DOT1L inhibition versus vehicle in human OCI-Ly8 lymphoma cells

OCI-Ly8 germinal-center B-cell-like lymphoma cells were treated with a DOT1L inhibitor or with DMSO, and whole-cell proteomes were compared. DOT1L is the only enzyme known to methylate histone H3 at lysine 79, a mark found across actively transcribed genes. In this study DOT1L is examined together with the Polycomb methyltransferase EZH2 as a joint dependency of these lymphomas.

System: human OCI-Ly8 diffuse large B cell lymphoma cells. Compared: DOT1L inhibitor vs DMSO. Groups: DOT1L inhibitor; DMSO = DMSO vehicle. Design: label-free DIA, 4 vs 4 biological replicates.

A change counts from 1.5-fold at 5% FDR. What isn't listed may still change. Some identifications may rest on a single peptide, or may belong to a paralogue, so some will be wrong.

Of 7629 proteins tested, 88 were higher and 19 lower in “DOT1L inhibitor” than in “DMSO”.

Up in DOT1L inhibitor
ATP-binding cassette sub-family D member 3 (ABCD3): 20-fold, 4/4 agree, q=0.05; Histone H1.10 (H1-10): 16-fold, 4/4 agree, q=2e-05; Huntingtin-interacting protein 1 (HIP1): 5.4-fold, 4/4 agree, q=0.03; Antiviral innate immune response effector IFIT1 (IFIT1): 5.1-fold, 4/4 agree, q=0.005; HLA class II histocompatibility antigen, DQ beta 1 chain (HLA-DQB1): 3.6-fold, 4/4 agree, q=0.001; Coagulation factor XIII A chain (F13A1): 3.5-fold, 4/4 agree, q=6e-06; WAS protein family homolog 6 (WASH6P/WASH3P/WASH2P): 3-fold, 4/4 agree, q=0.03; Aldehyde dehydrogenase, mitochondrial (ALDH2): 2.7-fold, 4/4 agree, q=0.004; Zinc finger MIZ domain-containing protein 1 (ZMIZ1): 2.5-fold, 3/3 agree, q=0.03; Short transient receptor potential channel 4 (TRPC4/TRPC5): 2.4-fold, 4/4 agree, q=0.002; Microtubule-associated protein 2 (MAP2): 2.4-fold, 4/4 agree, q=0.008; Beta-synuclein (SNCB): 2.3-fold, 4/4 agree, q=0.02; Low-density lipoprotein receptor-related protein 10 (LRP10): 2.2-fold, 4/4 agree, q=0.03; Tubulin alpha-1A chain (TUBA1A/TUBA3E): 2.2-fold, 4/4 agree, q=0.01; Tyrosine-protein kinase HCK (HCK): 2.2-fold, 4/4 agree, q=0.01; Prepronociceptin (PNOC): 2.2-fold, 4/4 agree, q=0.01; Midkine (MDK): 2.2-fold, 4/4 agree, q=0.002; Tumor necrosis factor receptor superfamily member 13C (TNFRSF13C): 2.1-fold, 4/4 agree, q=0.04; Synaptotagmin-like protein 1 (SYTL1): 2.1-fold, 4/4 agree, q=0.01; N-acyl-aromatic-L-amino acid amidohydrolase (carboxylate-forming) (ACY3): 2.1-fold, 4/4 agree, q=0.006; Ras GTPase-activating-like protein IQGAP3 (IQGAP3): 2.1-fold, 4/4 agree, q=0.02; Lactadherin (MFGE8): 2.1-fold, 4/4 agree, q=0.001; FYVE, RhoGEF and PH domain-containing protein 2 (FGD2): 2.1-fold, 4/4 agree, q=0.05; 1,4-alpha-glucan-branching enzyme (GBE1): 2-fold, 4/4 agree, q=0.04; Interferon-induced GTP-binding protein Mx2 (MX2): 2-fold, 4/4 agree, q=0.0002; Fatty acid desaturase 3 (FADS3): 2-fold, 4/4 agree, q=0.001; Interferon-induced GTP-binding protein Mx1 (MX1): 2-fold, 4/4 agree, q=0.0004.
Guanylate-binding protein 4 (GBP4): 2-fold, 4/4 agree, q=0.03; Copine-2 (CPNE2): 1.9-fold, 4/4 agree, q=7e-05; 5'-3' exonuclease PLD4 (PLD4): 1.9-fold, 4/4 agree, q=0.004; 2'-5'-oligoadenylate synthase 3 (OAS3): 1.9-fold, 4/4 agree, q=0.001; Carbonic anhydrase 2 (CA2): 1.9-fold, 4/4 agree, q=0.003; Protein kinase C beta type (PRKCB): 1.9-fold, 4/4 agree, q=0.0006; Phytanoyl-CoA dioxygenase, peroxisomal (PHYH): 1.9-fold, 4/4 agree, q=0.0004; 15-hydroxyprostaglandin dehydrogenase [NAD(+)] (HPGD): 1.9-fold, 4/4 agree, q=0.01; Adenosine deaminase 2 (ADA2): 1.9-fold, 4/4 agree, q=0.001; SEC14-like protein 2 (SEC14L2): 1.9-fold, 4/4 agree, q=0.02; Methionine-R-sulfoxide reductase B2, mitochondrial (MSRB2): 1.9-fold, 4/4 agree, q=0.004; Gastrotropin (FABP6): 1.8-fold, 4/4 agree, q=0.001; Intermediate conductance calcium-activated potassium channel protein 4 (KCNN4): 1.8-fold, 4/4 agree, q=0.02; Actin-binding LIM protein 2 (ABLIM2): 1.8-fold, 4/4 agree, q=0.006; Transmembrane protein 100 (TMEM100): 1.8-fold, 4/4 agree, q=0.02; Serpin H1 (SERPINH1): 1.8-fold, 4/4 agree, q=0.0001; Heat shock protein beta-1 (HSPB1): 1.8-fold, 4/4 agree, q=0.0008; Chromobox protein homolog 2 (CBX2): 1.8-fold, 4/4 agree, q=0.05; Mitochondrial peptide methionine sulfoxide reductase (MSRA): 1.8-fold, 4/4 agree, q=0.006; Glutathione S-transferase Mu 2 (GSTM2/GSTM3/GSTM5): 1.8-fold, 4/4 agree, q=0.01; Neuronal membrane glycoprotein M6-a (GPM6A): 1.8-fold, 4/4 agree, q=0.02; Vasorin (VASN): 1.8-fold, 4/4 agree, q=0.05; Platelet endothelial cell adhesion molecule (PECAM1): 1.8-fold, 4/4 agree, q=0.0002; Tubulin beta-2A chain (TUBB2A): 1.7-fold, 4/4 agree, q=0.006; Apolipoprotein D (APOD): 1.7-fold, 4/4 agree, q=0.001; CD151 antigen (CD151): 1.7-fold, 4/4 agree, q=0.04; GDH/6PGL endoplasmic bifunctional protein (H6PD): 1.7-fold, 4/4 agree, q=0.04.
Coronin-2A (CORO2A): 1.7-fold, 4/4 agree, q=0.05; Tripartite motif-containing protein 72 (TRIM72): 1.7-fold, 4/4 agree, q=0.004; Integral membrane protein 2C (ITM2C): 1.7-fold, 4/4 agree, q=0.0007; LIM domain-binding protein 3 (LDB3): 1.7-fold, 4/4 agree, q=0.006; Low affinity immunoglobulin gamma Fc region receptor II-a (FCGR2A/FCGR2B/FCGR2C): 1.7-fold, 4/4 agree, q=0.03; Protein S100-A13 (S100A13): 1.7-fold, 4/4 agree, q=0.002; Divergent protein kinase domain 1B (DIPK1B): 1.6-fold, 4/4 agree, q=0.02; Guided entry of tail-anchored proteins factor CAMLG (CAMLG): 1.6-fold, 4/4 agree, q=0.05; Beta-arrestin-1 (ARRB1): 1.6-fold, 4/4 agree, q=0.001; Endosome/lysosome-associated apoptosis and autophagy regulator 1 (ELAPOR1): 1.6-fold, 4/4 agree, q=0.006; Cell adhesion molecule CEACAM1 (CEACAM1): 1.6-fold, 4/4 agree, q=0.004; SH3 domain and tetratricopeptide repeat-containing protein 1 (SH3TC1): 1.6-fold, 4/4 agree, q=0.02; Rap1 GTPase-activating protein 2 (RAP1GAP2): 1.6-fold, 4/4 agree, q=0.03; Abasic site processing protein HMCES (HMCES): 1.6-fold, 4/4 agree, q=0.002; Thiol S-methyltransferase TMT1B (TMT1B): 1.6-fold, 4/4 agree, q=0.007; Nuclear factor of activated T-cells, cytoplasmic 4 (NFATC4): 1.6-fold, 4/4 agree, q=0.02; Receptor-type tyrosine-protein phosphatase alpha (PTPRA/PTPRE): 1.6-fold, 4/4 agree, q=0.01; Histone deacetylase 5 (HDAC5): 1.6-fold, 3/3 agree, q=0.03; 6-phosphofructo-2-kinase/fructose-2,6-bisphosphatase 2 (PFKFB2): 1.6-fold, 4/4 agree, q=0.01; HLA class II histocompatibility antigen, DO alpha chain (HLA-DOA): 1.6-fold, 4/4 agree, q=0.01; C-X-C chemokine receptor type 4 (CXCR4): 1.6-fold, 4/4 agree, q=0.0001; Cytochrome b-245 chaperone 1 (CYBC1): 1.6-fold, 4/4 agree, q=0.0007; DnaJ homolog subfamily B member 4 (DNAJB4): 1.6-fold, 4/4 agree, q=0.001; Programmed cell death protein 4 (PDCD4): 1.5-fold, 4/4 agree, q=7e-05; Interferon-induced protein with tetratricopeptide repeats 2 (IFIT2): 1.5-fold, 4/4 agree, q=0.01; Interferon-induced transmembrane protein 3 (IFITM3/IFITM1/IFITM2): 1.5-fold, 4/4 agree, q=0.006; Lymphocyte cytosolic protein 2 (LCP2): 1.5-fold, 4/4 agree, q=0.05.
HLA class II histocompatibility antigen, DP alpha 1 chain (HLA-DPA1): 1.5-fold, 4/4 agree, q=0.003; Cysteine and glycine-rich protein 2 (CSRP2): 1.5-fold, 4/4 agree, q=0.02; Signal transducer and activator of transcription 2 (STAT2): 1.5-fold, 4/4 agree, q=0.003; Epoxide hydrolase 1 (EPHX1): 1.5-fold, 4/4 agree, q=0.005; Bromodomain-containing protein 3 (BRD3): 1.5-fold, 4/4 agree, q=0.03; Apolipoprotein L3 (APOL3): 1.5-fold, 4/4 agree, q=0.02; E3 ubiquitin-protein ligase RNF144B (RNF144B): 1.5-fold, 4/4 agree, q=0.02.

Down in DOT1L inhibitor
Dehydrodolichyl diphosphate synthase complex subunit DHDDS (DHDDS): 2.1-fold, 4/4 agree, q=0.02; BEN domain-containing protein 4 (BEND4): 2-fold, 4/4 agree, q=0.03; Integrin beta-7 (ITGB7): 1.9-fold, 4/4 agree, q=0.05; Tumor suppressor ARF (CDKN2A): 1.9-fold, 4/4 agree, q=0.0004; Nucleotide exchange factor SIL1 (SIL1): 1.8-fold, 4/4 agree, q=0.01; Immunoglobulin J chain (JCHAIN): 1.7-fold, 4/4 agree, q=0.0002; Cytohesin-interacting protein (CYTIP): 1.7-fold, 4/4 agree, q=0.001; DNA-directed RNA polymerase III subunit RPC7 (POLR3G): 1.7-fold, 4/4 agree, q=0.01; Runt-related transcription factor 1 (RUNX1): 1.7-fold, 4/4 agree, q=0.02; Mitochondrial import inner membrane translocase subunit Tim17-A (TIMM17A): 1.6-fold, 4/4 agree, q=0.009; Plastin-1 (PLS1): 1.6-fold, 4/4 agree, q=0.003; Ras-related protein R-Ras2 (RRAS2): 1.6-fold, 4/4 agree, q=0.0005; Sorting nexin-10 (SNX10): 1.6-fold, 4/4 agree, q=0.04; Protein RUFY3 (RUFY3): 1.6-fold, 4/4 agree, q=0.02; Msx2-interacting protein (SPEN): 1.5-fold, 4/4 agree, q=0.02; Serine/threonine-protein kinase 17A (STK17A): 1.5-fold, 4/4 agree, q=0.007.
PDZ and LIM domain protein 5 (PDLIM5): 1.5-fold, 4/4 agree, q=0.01; Ferritin light chain (FTL): 1.5-fold, 4/4 agree, q=0.01; Nuclear factor 1 A-type (NFIA): 1.5-fold, 4/4 agree, q=0.02.

Changes are modest in number. Rising proteins include the linker histone H1.10 and several interferon-stimulated proteins, such as IFIT1, MX1, MX2 and GBP4. Many of these shifts are shared with EZH2 inhibition in the same cells, so they may reflect common downstream effects rather than direct DOT1L targets.